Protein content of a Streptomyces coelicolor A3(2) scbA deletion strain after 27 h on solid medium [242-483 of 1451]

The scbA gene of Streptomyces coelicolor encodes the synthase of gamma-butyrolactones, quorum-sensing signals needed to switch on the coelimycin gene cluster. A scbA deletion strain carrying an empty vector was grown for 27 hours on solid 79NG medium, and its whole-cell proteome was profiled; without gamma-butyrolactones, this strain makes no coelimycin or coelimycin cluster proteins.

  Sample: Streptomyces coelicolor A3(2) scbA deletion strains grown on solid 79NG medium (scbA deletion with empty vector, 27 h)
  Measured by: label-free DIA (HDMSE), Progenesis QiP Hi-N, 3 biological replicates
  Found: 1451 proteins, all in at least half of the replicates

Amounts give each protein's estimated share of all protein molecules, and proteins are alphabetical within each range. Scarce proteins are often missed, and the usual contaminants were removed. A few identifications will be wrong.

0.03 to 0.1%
  accD1 – Acetyl/propionyl CoA carboxylase_ beta subunit
  acd – Acyl-CoA dehydrogenase
  aceE3 – Pyruvate dehydrogenase E1 component
  adk – Adenylate kinase
  adpA – AraC-family transcriptional regulator
  alaS – Alanine--tRNA ligase
  argD – Acetylornithine aminotransferase
  aroB – 3-dehydroquinate synthase
  aroC – Chorismate synthase
  asd – Aspartate-semialdehyde dehydrogenase
  asnO – L-asparagine oxygenase
  atrC – ATP-binding protein
  bkdA2 – E1-alpha branched-chain alpha keto acid dehydrogenase
  bkdC1 – Dihydrolipoamide acetyltransferase component of pyruvate dehydrogenase complex
  cdaPS2 – CDA peptide synthetase II
  chdC – Coproheme decarboxylase
  clpB – Chaperone protein ClpB
  cobO – Cob(I)alamin adenosyltransferase
  csd – Probable cysteine desulfurase
  ctaC – Probable cytochrome c oxidase subunit 2
  ctaD1 – Probable cytochrome c oxidase subunit 1-alpha
  cvnA2 – Membrane protein SC1C2.21c
  cvnB1 – Roadblock/LAMTOR2 domain-containing protein
  cvnD2 – ATP/GTP binding protein
  dxs2 – 1-deoxy-D-xylulose-5-phosphate synthase 2
  ectD – Ectoine dioxygenase
  efp – Elongation factor P
  ffh – Signal recognition particle protein
  ftsY – Signal recognition particle receptor FtsY
  fumB – Fumarate hydratase class I
  glmM – Phosphoglucosamine mutase
  glmS – Glutamine--fructose-6-phosphate aminotransferase [isomerizing]
  glmU – Bifunctional protein GlmU
  glnA2 – Gamma-glutamylpolyamine synthetase GlnA2
  greA – Transcription elongation factor GreA
  grpE – Protein GrpE
  guaA – GMP synthase [glutamine-hydrolyzing]
  gyrA – DNA gyrase subunit A
  hemE – Uroporphyrinogen decarboxylase
  hemL – Glutamate-1-semialdehyde 2,1-aminomutase
  hisE – Phosphoribosyl-ATP pyrophosphatase
  hisS – Histidine--tRNA ligase
  hmgL – Hydroxymethylglutaryl-CoA lyase
  hpd – 4-hydroxyphenylpyruvate dioxygenase
  hpf – Ribosome hibernation promoting factor
  hprT – Hypoxanthine phosphoribosyltransferase
  hutU – Urocanate hydratase
  icmB – Isobutiryl CoA mutase_ small subunit
  ileS – Isoleucine--tRNA ligase
  ispG2 – 4-hydroxy-3-methylbut-2-en-1-yl diphosphate synthase (flavodoxin) 2
  jag – Jag
  kbl – 2-amino-3-ketobutyrate coenzyme A ligase
  kdgA – 2-dehydro-3-deoxy-phosphogluconate aldolase
  kynU – Kynureninase
  lepA – Elongation factor 4
  leuS – Leucine--tRNA ligase
  lysS – Lysine--tRNA ligase
  metE – 5-methyltetrahydropteroyltriglutamate--homocysteine methyltransferase
  metG – Methionine--tRNA ligase
  mqnC – Cyclic dehypoxanthine futalosine synthase
  mreB – Cell shape-determining protein MreB
  murA – UDP-N-acetylglucosamine 1-carboxyvinyltransferase
  murC – UDP-N-acetylmuramate--L-alanine ligase
  murG – UDP-N-acetylglucosamine--N-acetylmuramyl-(pentapeptide) pyrophosphoryl-undecaprenol N-acetylglucosamine transferase
  murT – Lipid II isoglutaminyl synthase (glutamine-hydrolyzing) subunit MurT
  nadE – NH(3)-dependent NAD(+) synthetase
  nusA – Transcription termination/antitermination protein NusA
  nusB – Transcription antitermination protein NusB
  panB – 3-methyl-2-oxobutanoate hydroxymethyltransferase
  panD – Aspartate 1-decarboxylase
  pdxS – Pyridoxal 5'-phosphate synthase subunit PdxS
  pfkA2 – ATP-dependent 6-phosphofructokinase 2
  pgk – Phosphoglycerate kinase
  polA – DNA polymerase I
  ppc – Phosphoenolpyruvate carboxylase
  prcA – Proteasome subunit alpha
  prcB – Proteasome subunit beta
  proS – Proline--tRNA ligase
  psd – Phosphatidylserine decarboxylase proenzyme
  ptsI – Phosphoenolpyruvate-protein phosphotransferase
  purD – Phosphoribosylamine--glycine ligase
  purE – N5-carboxyaminoimidazole ribonucleotide mutase
  purF – Amidophosphoribosyltransferase
  purM – Phosphoribosylformylglycinamidine cyclo-ligase
  pyk2 – Pyruvate kinase
  pyrG – CTP synthase
  redH – Phosphoenolpyruvate-utilizing enzyme
  redI – Methyltransferase
  redN – 8-amino-7-oxononanoate synthase
  rnc – Ribonuclease 3
  rnj – Ribonuclease J
  rph – Ribonuclease PH
  rplU – Large ribosomal subunit protein bL21
  rpmB1 – Large ribosomal subunit protein bL28A
  rpmD – Large ribosomal subunit protein uL30
  rpmE – Large ribosomal subunit protein bL31
  rpoZ – DNA-directed RNA polymerase subunit omega
  rpsK – Small ribosomal subunit protein uS11
  rpsQ – Small ribosomal subunit protein uS17
  rsbV – Anti-sigma-B factor antagonist
  SCO0387 – Bi-domain oxidoreductase
  SCO0462 – 2-dehydropantoate 2-reductase
  SCO0494 – Iron-siderophore binding lipoprotein
  SCO0741 – Oxidoreductase
  SCO0805 – Prolyl aminopeptidase
  SCO0852 – Aldolase
  SCO0888 – Secreted protein
  SCO0922 – succinate dehydrogenase
  SCO0996 – Lipoprotein
  SCO1073 – Hydrogenase
  SCO1082 – Electron transfer flavoprotein_ beta subunit
  SCO1087 – Aldolase
  SCO1296 – DUF885 domain-containing protein
  SCO1517 – Secreted protein
  SCO1521 – Probable transcriptional regulatory protein SCO1521
  SCO1557 – Lipoprotein
  SCO1622 – 5'-3' exonuclease
  SCO1623 – FAD-binding FR-type domain-containing protein
  SCO1651 – tRNA (adenine(58)-N(1))-methyltransferase TrmI
  SCO1654 – Two-component response regulator
  SCO1750 – Acyl CoA dehydrogenase
  SCO1775 – Nudix hydrolase domain-containing protein
  SCO1798 – ABC transporter ATP-binding subunit
  SCO1831 – Oxidoreductase
  SCO1840 – ABC transporter ATP binding protein
  SCO1850 – Mg-protoporphyrin IX chelatase
  SCO1855 – Precorrin-4 C11-methyltransferase
  SCO1857 – Bifunctional protein (CbiGH)
  SCO1907 – Uncharacterized protein
  SCO2013 – Two-component system response regulator
  SCO2065 – DUF2252 domain-containing protein
  SCO2067 – Membrane protein
  SCO2093 – Carbonic anhydrase
  SCO2098 – Methyltransferase
  SCO2158 – Kinase
  SCO2225 – Isomerase
  SCO2267 – Probable heme oxygenase
  SCO2270 – Membrane protein
  SCO2300 – C4-type zinc ribbon domain-containing protein
  SCO2314 – Integral membrane protein
  SCO2517 – Two-component system response regulator
  SCO2548 – Hit-family protein
  SCO2582 – Peptidase M48 domain-containing protein
  SCO2593 – Uncharacterized protein
  SCO2594 – Exopolysaccharide phosphotransferase SCO2594
  SCO2599 – S1 motif domain-containing protein
  SCO2627 – Sugar-phosphate isomerase
  SCO2635 – Aminopeptidase N
  SCO2831 – Probable amino acid ABC transporter protein_ ATP-binding component
  SCO2884 – Cytochrome P450
  SCO2901 – Thioredoxin domain-containing protein
  SCO2911 – MoaD/ThiS family protein
  SCO2940 – Oxidoreductase
  SCO3008 – Two-component system response regulator
  SCO3013 – Two-component system response regulator
  SCO3053 – Secreted esterase
  SCO3079 – Thiolase
  SCO3215 – Methyltransferase type 11 domain-containing protein
  SCO3227 – Aminotransferase
  SCO3243 – Myo-inositol phosphate synthase
  SCO3286 – Secreted protein
  SCO3317 – Uroporphyrin-III C-methyltransferase/uroporphyrinogen-III synthase
  SCO3474 – Sugar kinase
  SCO3484 – Secreted sugar-binding protein
  SCO3486 – 3,6-anhydro-alpha-L-galactose dehydrogenase
  SCO3571 – Transcriptional regulator
  SCO3575 – Endoribonuclease L-PSP/chorismate mutase-like domain-containing protein
  SCO3610 – Peptide hydrolase
  SCO3619 – Nucleoid-associated protein SCO3619
  SCO3822 – Bacterial proteasome activator
  SCO3843 – FHA domain-containing protein
  SCO3844 – Secreted protein
  SCO3859 – DNA-binding protein
  SCO3877 – 6-phosphogluconate dehydrogenase
  SCO3903 – Alanine racemase N-terminal domain-containing protein
  SCO3904 – Peptidoglycan bridge formation glycyltransferase FemX
  SCO3951 – Luciferase-like domain-containing protein
  SCO3967 – Conserved hypothetical membrane protein
  SCO4048 – FAD-binding FR-type domain-containing protein
  SCO4165 – DUF1416 domain-containing protein
  SCO4179 – Ferric nitrobindin-like protein
  SCO4199 – Heparin-binding hemagglutinin
  SCO4251 – Secreted protein
  SCO4321 – Helicase XPB/Ssl2 N-terminal domain-containing protein
  SCO4352 – Oxidoreductase
  SCO4439 – serine-type D-Ala-D-Ala carboxypeptidase
  SCO4471 – Secreted protein
  SCO4472 – Secreted protein
  SCO4498 – Proton transport protein
  SCO4559 – Electron transfer oxidoreductase
  SCO4580 – fumarylacetoacetase
  SCO4614 – Nucleotide-binding protein SCO4614
  SCO4919 – Oxidoreductase
  SCO4934 – Lipoprotein
  SCO5047 – Fructose-1_6-bisphosphatase
  SCO5128 – Membrane protein
  SCO5152 – Iron-sulfur cluster carrier protein
  SCO5161 – Polymerase/histidinol phosphatase N-terminal domain-containing protein
  SCO5185 – Peptidase
  SCO5186 – NAD(+) diphosphatase
  SCO5199 – Zinc-dependent metalloprotease
  SCO5381 – Corrinoid adenosyltransferase
  SCO5385 – 3-hydroxybutyryl-coA dehydrogenase
  SCO5389 – Uncharacterized protein
  SCO5393 – ABC transporter ATP-binding subunit
  SCO5396 – Cellulose-binding protein
  SCO5400 – Transport system kinase
  SCO5480 – Oligopeptide ABC transporter ATP-binding protein
  SCO5657 – Aldehyde dehydrogenase
  SCO5738 – Uncharacterized zinc protease SCO5738
  SCO5748 – histidine kinase
  SCO5869 – DUF3710 domain-containing protein
  SCO5971 – Luciferase-like domain-containing protein
  SCO6027 – Acetyl-coa acetyltransferase (Thiolase)
  SCO6124 – Uncharacterized protein
  SCO6148 – Radical SAM protein
  SCO6197 – Secreted protein
  SCO6198 – Secreted protein
  SCO6310 – Cytochrome P450
  SCO6451 – Substrate binding protein
  SCO6455 – ABC transporter ATP-binding protein
  SCO6638 – DUF262 domain-containing protein
  SCO6760 – Phytoene synthase
  SCO7123 – Dihydrolipoamide acetyltransferase component of pyruvate dehydrogenase complex
  SCO7324 – Regulatory protein
  SCO7399 – Possible binding-protein-dependent transport lipoprotein
  SCO7536 – Integral membrane protein
  scoF1 – Cold-shock protein
  serA – D-3-phosphoglycerate dehydrogenase
  thyX – Flavin-dependent thymidylate synthase
  tktA1 – Transketolase
  tktB – transketolase
  trpC1 – Indole-3-glycerol phosphate synthase 1
  trpD1 – Anthranilate phosphoribosyltransferase 1
  trpD2 – Anthranilate phosphoribosyltransferase 2
  trpS2 – Tryptophan--tRNA ligase 2
  trxA – Thioredoxin 1
  trxA4 – Thioredoxin
  trxC – Putative thioredoxin 2
  tsaD – tRNA N6-adenosine threonylcarbamoyltransferase
  ung2 – Uracil-DNA glycosylase 2
  valS – Valine--tRNA ligase